## SERPINE2 (Glia-derived nexin) in Homo sapiens (entries 1 to 215 of 645)

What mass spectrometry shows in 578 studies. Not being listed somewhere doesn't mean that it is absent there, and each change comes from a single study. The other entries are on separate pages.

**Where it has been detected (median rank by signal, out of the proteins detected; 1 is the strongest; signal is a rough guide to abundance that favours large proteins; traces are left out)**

3D bone model | no. 60 of 3300 (1 study)
bone marrow-derived mesenchymal stromal cells | no. 32 of 650 (1 study)
NP/inner annulus fibrosus | no. 48 of 990 (1 study)
inner annulus fibrosus | no. 57 of 970 (1 study)
nucleus pulposus | no. 39 of 450 (2 studies, 28 to 50)
intervertebral disc | no. 56 of 750 (2 studies, 31 to 80)
aortic valve | no. 130 of 3800 (1 study)
WM239A cells | no. 190 of 7200 (1 study)
osteoblasts | no. 220 of 7100 (1 study)
outer annulus fibrosus | no. 110 of 1500 (1 study)
valve interstitial cells | no. 240 of 7600 (1 study)
midbrain organoids | no. 220 of 6300 (1 study)
renal proximal tubular epithelial cells (Homo sapiens with BK polyomavirus) | no. 260 of 7500 (1 study)
renal proximal tubular epithelial cells | no. 260 of 7500 (1 study)
cortex-derived Silk-Ovarioids | no. 85 of 580 (1 study)
medulla-derived Silk-Ovarioids | no. 92 of 580 (1 study)
coronary artery smooth muscle cells | no. 240 of 3600 (2 studies, 150 to 340)
Tig120 fibroblasts | no. 240 of 3500 (1 study)
mitral valve | no. 180 of 1900 (2 studies, 130 to 230)
follicular fluid | no. 110 of 590 (2 studies, 68 to 140)
hESC-derived organoids | no. 390 of 7200 (1 study)
amniotic fluid | no. 200 of 1700 (2 studies, 150 to 260)
MelJuSo cells | no. 430 of 6700 (1 study)
lentoid bodies | no. 490 of 8700 (1 study)
melanoma | no. 480 of 7300 (3 studies, 58 to 2400)
lens capsule | no. 150 of 680 (2 studies, 100 to 190)
amnion | no. 270 of 2100 (1 study)
A375R cells | no. 440 of 5600 (1 study)
testicular peritubular cells | no. 300 of 2600 (2 studies, 240 to 360)
dermal fibroblasts | no. 450 of 5700 (9 studies, middle half 280 to 830)
bone marrow stromal cells | no. 360 of 2800 (2 studies, 270 to 460)
MD55A3 cells | no. 670 of 7700 (1 study)
HFFF-TERT fibroblasts (Homo sapiens with human cytomegalovirus) | no. 590 of 5800 (1 study)
intervertebral disc (Homo sapiens with Mycobacterium tuberculosis) | no. 290 of 1400 (1 study)
synovial fibroblasts | no. 400 of 2200 (3 studies, 230 to 780)
cartilage chondrocytes | no. 500 of 3100 (1 study)
kidney tubular epithelial cells | no. 870 of 9200 (1 study)
fibroblasts | no. 770 of 6800 (5 studies, 520 to 2400)
articular cartilage | no. 240 of 630 (3 studies, 48 to 280)
cartilage | no. 250 of 620 (1 study)
heart | no. 660 of 4200 (3 studies, 84 to 2900)
arterial media | no. 270 of 670 (1 study)
A375 cells | no. 790 of 5900 (14 studies, middle half 610 to 1000)
BJ fibroblasts | no. 520 of 2500 (1 study)
hepatic stellate cells | no. 840 of 6400 (1 study)
Ewing sarcoma cells | no. 900 of 7300 (1 study)
HFF cells infected with parasites (Toxoplasma gondii with Homo sapiens) | no. 680 of 4000 (1 study)
skin fibroblasts | no. 670 of 3800 (9 studies, middle half 480 to 860)
foreskin fibroblasts | no. 610 of 3000 (3 studies, 450 to 620)
aqueous humor | no. 450 of 1500 (2 studies, 300 to 600)
carotid atherosclerotic plaque | no. 640 of 3000 (2 studies, 290 to 1000)
mural thrombus | no. 500 of 1700 (1 study)
HFF-1 cells (Homo sapiens with Human betaherpesvirus 5) | no. 860 of 5100 (1 study)
iPSC-derived cardioids | no. 820 of 4600 (1 study)
carotid artery | no. 590 of 2200 (1 study)
platelets | no. 730 of 3300 (6 studies, 390 to 1500)
cardiac fibroblasts | no. 720 of 3200 (2 studies, 680 to 760)
BT-549 cells | no. 1100 of 7000 (3 studies, 700 to 1800)
pericytes | no. 1100 of 6500 (1 study)
hippocampal graft (Homo sapiens with Mus musculus) | no. 1200 of 7600 (1 study)
gingival fibroblasts (Homo sapiens with Human alphaherpesvirus 1) | no. 980 of 5200 (1 study)
prefrontal cortex | no. 1300 of 8500 (1 study)
epidermal keratinocytes | no. 670 of 2100 (2 studies, 630 to 710)
articular chondrocytes | no. 930 of 4000 (2 studies, 360 to 1500)
bone marrow mesenchymal stromal cells | no. 1000 of 4800 (2 studies, 880 to 1200)
proximal tubular epithelial cells | no. 1200 of 6400 (1 study)
iPSC-derived cardiac cells | no. 1300 of 6800 (1 study)
bone marrow stromal stem cells | no. 920 of 3700 (1 study)
HFF-1 cells | no. 1000 of 4700 (4 studies, 820 to 3100)
blood platelets | no. 680 of 1900 (3 studies, 550 to 870)
myospheres | no. 770 of 2500 (1 study)
germinal vesicle oocytes | no. 1200 of 6000 (1 study)
cultured adipocytes | no. 1200 of 6000 (1 study)
HFFF2 cells | no. 1300 of 6700 (1 study)
cancer-associated fibroblasts | no. 1300 of 6400 (1 study)
HFF-1 cells (Homo sapiens with Monkeypox virus) | no. 880 of 3000 (1 study)
thoracic aorta | no. 1300 of 6800 (1 study)
2102Ep cells | no. 920 of 3200 (1 study)
HFFF2 cells (Homo sapiens with Human betaherpesvirus 5) | no. 1400 of 6800 (1 study)
ovary | no. 1100 of 3600 (2 studies, 860 to 1200)
cerebrospinal fluid | no. 570 of 1100 (12 studies, middle half 420 to 600)
liver spheroids | no. 1400 of 5900 (1 study)
femoral artery | no. 1100 of 3600 (1 study)
bone marrow mesenchymal stem cells | no. 1100 of 4000 (3 studies, 450 to 1200)
MRC-5 cells | no. 1100 of 3600 (2 studies, 500 to 1700)
oocytes | no. 800 of 1900 (1 study)
bone marrow mesenchymal progenitor cells | no. 1100 of 3500 (1 study)
urothelial cells (Homo sapiens with BK polyomavirus) | no. 1700 of 7500 (1 study)
NCI-H1568 cells | no. 1600 of 7200 (1 study)
pericytes (Homo sapiens with Severe acute respiratory syndrome coronavirus 2) | no. 1600 of 6500 (1 study)
HFFF-TERT fibroblasts (Homo sapiens with Human betaherpesvirus 5) | no. 1600 of 7000 (2 studies, 1300 to 2000)
AsPC-1 cells | no. 1200 of 4000 (3 studies, 1200 to 1600)
pericytes (Homo sapiens with Human immunodeficiency virus 1 with Severe acute respiratory syndrome coronavirus 2) | no. 1600 of 6500 (1 study)
urothelial cells | no. 1700 of 7500 (1 study)
white matter | no. 1700 of 6900 (1 study)
iPSC-derived cardiomyocytes | no. 1600 of 6400 (4 studies, 660 to 3100)
meninges | no. 1100 of 3100 (1 study)
iPSC-derived skeletal muscle cells | no. 700 of 1200 (1 study)
melanoma tumor | no. 1100 of 2700 (1 study)
peripheral blood mononuclear cells | no. 1600 of 6300 (3 studies, 1400 to 2900)
JHOC-5 cells | no. 1700 of 6900 (2 studies, 1600 to 1900)
premotor cortex | no. 1300 of 3700 (1 study)
cardiac microtissue | no. 1200 of 3300 (1 study)
iPSC-derived endothelial cells | no. 1700 of 6700 (1 study)
LN-229 cells | no. 1100 of 2900 (1 study)
prostate cancer cells | no. 1400 of 4500 (2 studies, 1100 to 1700)
fibroblasts (Homo sapiens with Human betaherpesvirus 5) | no. 1800 of 6900 (1 study)
UPMM2 cells | no. 1200 of 3000 (1 study)
mesenchymal stem cells | no. 1500 of 4800 (4 studies, 530 to 2700)
choroid plexus organoids | no. 1700 of 6300 (1 study)
Hs68 cells | no. 750 of 1200 (1 study)
kidney organoids | no. 1300 of 3500 (1 study)
infrarenal aorta | no. 1100 of 2300 (1 study)
SNU-387 cells | no. 1800 of 6300 (2 studies, 1300 to 2400)
ARPE-19 cells | no. 2100 of 8300 (1 study)
hepatic progenitor cells | no. 1400 of 3400 (1 study)
ovarian tumor | no. 2000 of 7700 (2 studies, 1800 to 2300)
stem cell-derived cardiomyocyte aggregates | no. 1500 of 4000 (1 study)
H4 cells | no. 1700 of 5100 (1 study)
endometrial stromal cells | no. 860 of 1300 (1 study)
LM2 cells | no. 2100 of 7400 (1 study)
SK-MEL-28 cells | no. 2000 of 7000 (2 studies, 1900 to 2200)
fibroblasts (Homo sapiens with Murine respirovirus) | no. 2100 of 7300 (1 study)
aortic smooth muscle cells | no. 1800 of 5300 (1 study)
MRC-5 cells (Homo sapiens with Simian adenovirus Y25 with Severe acute respiratory syndrome coronavirus 2) | no. 1900 of 5900 (1 study)
placenta | no. 1100 of 2000 (2 studies, 720 to 1500)
DKFZ-BT66 cells | no. 1900 of 5700 (1 study)
brain | no. 1900 of 5700 (2 studies, 1900 to 2000)
colon goblet cells | no. 2100 of 6800 (1 study)
mesangial cells | no. 2200 of 6800 (1 study)
placenta barrier model | no. 2200 of 7000 (1 study)
pancreatic neuroendocrine neoplasm | no. 2200 of 7000 (1 study)
2-cell embryo | no. 2000 of 6100 (1 study)
HFFF-TERT fibroblasts | no. 2200 of 6900 (2 studies, 1000 to 3400)
HFFF-TERT fibroblasts (Homo sapiens with Vaccinia virus) | no. 2200 of 6900 (2 studies, 1200 to 3200)
gastric tumor stroma | no. 1100 of 1500 (1 study)
cytotrophoblast progenitor cells | no. 1500 of 2900 (1 study)
WI-38 cells | no. 1400 of 2500 (1 study)
organotypic epidermis | no. 2300 of 6700 (1 study)
SK-MEL-2 cells | no. 2500 of 8000 (1 study)
induced hepatocytes | no. 2200 of 5900 (1 study)
NCI-H838 cells | no. 1600 of 3100 (1 study)
cardiac organoids | no. 2300 of 6600 (1 study)
myocardium | no. 2200 of 6000 (1 study)
myoblasts (Homo sapiens with Zika virus) | no. 1700 of 3300 (1 study)
decidua | no. 1300 of 1900 (1 study)
1411H cells | no. 1400 of 2100 (1 study)
liver metastasis | no. 2500 of 7000 (1 study)
U-87 MG cells | no. 2600 of 7400 (3 studies, 1000 to 4900)
PC-3 cells | no. 2500 of 6900 (5 studies, 1400 to 4000)
kidney cortex | no. 2400 of 6200 (1 study)
iPSC-derived dopaminergic neurons | no. 2800 of 8800 (1 study)
pleura | no. 2300 of 5500 (1 study)
myoblasts | no. 1800 of 3400 (1 study)
left atrium | no. 2300 of 5300 (1 study)
kidney tubulointerstitium | no. 2600 of 6800 (1 study)
iPSC-derived midbrain dopaminergic neurons | no. 2600 of 6800 (2 studies, 1200 to 4000)
JJN-3 cells | no. 2900 of 8400 (1 study)
skeletal muscle myotubes | no. 1800 of 3300 (1 study)
keratinocytes | no. 2100 of 4500 (2 studies, 2100 to 2200)
cerebral cortex | no. 2400 of 5500 (4 studies, 1400 to 3600)
HPAC cells | no. 2500 of 6100 (1 study)
middle temporal gyrus | no. 1800 of 3200 (1 study)
hippocampus | no. 2200 of 4700 (2 studies, 1600 to 2800)
colon organoids | no. 2800 of 7500 (1 study)
1321N1 cells | no. 3400 of 11000 (1 study)
intestinal organoid monolayers (Homo sapiens with microbial community) | no. 2600 of 6300 (1 study)
RD cells (Homo sapiens with Enterovirus A71) | no. 1700 of 2600 (1 study)
myotubes | no. 1700 of 2500 (1 study)
cerebellum | no. 2000 of 3700 (1 study)
fibroblasts (Homo sapiens with human cytomegalovirus) | no. 2700 of 6600 (1 study)
substantia nigra | no. 2400 of 5000 (2 studies, 2300 to 2500)
CA1 region of hippocampus | no. 2400 of 5300 (1 study)
colorectal cancer organoids | no. 2600 of 6200 (1 study)
induced neurons | no. 3000 of 8000 (2 studies, 2800 to 3200)
iPSC-derived neurons | no. 2900 of 7500 (2 studies, 1500 to 4300)
Hs 578T cells | no. 2600 of 5800 (1 study)
pancreatic tumor | no. 3100 of 8200 (2 studies, 2700 to 3500)
KGN cells | no. 2300 of 4600 (2 studies, 1800 to 2800)
bronchial epithelial cells | no. 2500 of 5500 (1 study)
diffuse intrinsic pontine glioma cells | no. 2000 of 3300 (1 study)
sonicate fluid | no. 1800 of 2700 (1 study)
iris | no. 1800 of 2800 (1 study)
skin | no. 2500 of 5000 (4 studies, 1700 to 3600)
iPSC-derived cardiomyocyte differentiation culture | no. 2300 of 4400 (1 study)
perirhinal cortex | no. 2500 of 4900 (1 study)
sensorimotor cortex | no. 2000 of 3200 (1 study)
frontal cortex | no. 2200 of 3700 (4 studies, 1100 to 2700)
embryoid bodies | no. 3000 of 7200 (1 study)
glioblastoma cells | no. 2600 of 5200 (4 studies, 1500 to 4900)
occipital artery | no. 2300 of 4200 (1 study)
bronchial epithelial cells (Homo sapiens with Severe acute respiratory syndrome-related coronavirus) | no. 2600 of 5400 (1 study)
osteosarcoma cells | no. 3000 of 7100 (1 study)
RD cells | no. 3200 of 7700 (2 studies, 2900 to 3500)
HCCLM3 cells | no. 2800 of 5800 (1 study)
interventricular septum | no. 2700 of 5400 (1 study)
low-grade serous ovarian carcinoma cell lines | no. 2700 of 5500 (1 study)
endometrium | no. 2300 of 4000 (1 study)
epidermis of skin equivalent | no. 2200 of 3700 (1 study)
lung | no. 3700 of 9800 (2 studies, 3400 to 4000)
thyroid gland | no. 2400 of 4100 (2 studies, 2400 to 2500)
left ventricle | no. 3100 of 6700 (2 studies, 2100 to 4100)
SK-N-BE(2) cells | no. 2800 of 5600 (1 study)
N/TERT-1 keratinocytes | no. 3200 of 6900 (1 study)
craniopharyngioma | no. 2300 of 3600 (1 study)
A549 cells | no. 3100 of 6200 (7 studies, 1400 to 6600)
testis | no. 3000 of 5700 (1 study)
pancreatic stroma | no. 2900 of 5300 (1 study)
U251 cells | no. 2900 of 5400 (3 studies, 1500 to 5300)
1BR3-hTERT cells | no. 3400 of 7400 (1 study)
embryonic stem cells | no. 3300 of 6900 (3 studies, 3100 to 4700)
kidney | no. 2900 of 5200 (2 studies, 1600 to 4100)
SK-OV-3 cells | no. 2600 of 4400 (2 studies, 2400 to 2800)
granulosa cells | no. 3000 of 5700 (1 study)
liver | no. 3400 of 7000 (3 studies, 2900 to 4600)